## PCOLCE, Procollagen C-endopeptidase enhancer, Equus caballus

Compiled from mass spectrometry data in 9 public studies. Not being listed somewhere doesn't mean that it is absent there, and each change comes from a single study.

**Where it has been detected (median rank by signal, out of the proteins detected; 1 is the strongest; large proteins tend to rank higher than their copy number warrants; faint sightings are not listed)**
- articular cartilage	no. 64 of 3000 (1 study)
- common digital extensor tendon	no. 130 of 3800 (1 study)
- superficial digital flexor tendon	no. 160 of 4600 (1 study)
- synovial fluid	no. 56 of 420 (2 studies, 38 to 74)
- deep digital flexor tendon	no. 170 of 3900 (1 study)
- dental pulp	no. 180 of 880 (1 study)
- myofibroblasts	no. 1500 of 3200 (1 study)
- left atrium	no. 1400 of 2500 (1 study)
- endometrium	no. 1300 of 2000 (1 study)

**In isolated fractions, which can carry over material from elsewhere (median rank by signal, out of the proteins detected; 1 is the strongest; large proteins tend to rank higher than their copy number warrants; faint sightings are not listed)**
- superficial digital flexor tendon, fascicles	no. 33 of 230 (1 study)
- myofibroblasts, culture medium	no. 64 of 610 (1 study)
- co-culture, culture medium	no. 64 of 600 (1 study)
- synovial fluid, depleted of abundant proteins	no. 46 of 280 (1 study)